== Ig heavy chain V region 5-84 (P18525), Mus musculus ==

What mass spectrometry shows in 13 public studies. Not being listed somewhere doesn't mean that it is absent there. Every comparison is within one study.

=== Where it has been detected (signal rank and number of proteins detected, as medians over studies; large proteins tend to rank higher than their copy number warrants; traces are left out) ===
ascites [no. 200 of 1500 (2 studies, 200 to 210)]
blood plasma [no. 200 of 800 (6 studies, 150 to 360)]
urine [no. 930 of 2000 (1 study)]

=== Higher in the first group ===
blood plasma of C57BL/6 (Black) mice; 12 days after Trypanosoma brucei brucei infection vs before infection, in control Black mice: 4.6x (n=3)
blood plasma of haptoglobin-knockout mice; 12 days after Trypanosoma brucei brucei infection vs before infection, in haptoglobin-knockout mice: 12x (n=3)
back skin of adult mice; imiquimod with vehicle gel vs vehicle gel only: 6.4x (n=6)
tear fluid of C57BL/6 mice; aged vs young, in males: 4.1x (n=11)

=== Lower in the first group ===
B cells purified from lymph nodes of adult C57BL/6 mice; anti-IgM + IL-4 (40 h) vs naive: quantified only in naive (n=3)
kidney of adult male C57BL/6 mice; sepsis-associated acute kidney injury vs sepsis without kidney injury, both 24 h after LPS: 29x (n=6)